Title: Putative enoyl CoA-hydratase/isomerase family protein (PA14_19740) in Pseudomonas aeruginosa

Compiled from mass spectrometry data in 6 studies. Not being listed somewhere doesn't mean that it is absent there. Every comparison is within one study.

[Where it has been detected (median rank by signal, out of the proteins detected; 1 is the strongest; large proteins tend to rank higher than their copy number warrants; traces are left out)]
  cultured cells — no. 1300 of 2700 (4 studies, 960 to 1500)
  pellicle biofilm — no. 1200 of 1800 (1 study)

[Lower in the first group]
  Pseudomonas aeruginosa UCBPP-PA14 cells in MOPS minimal medium | nutrient-replete growth vs 48 h nitrogen starvation | 2.3× (n=4)
  Pseudomonas aeruginosa PA14 liquid cultures | 3 h vs 1 h of growth | 2.1× (n=4)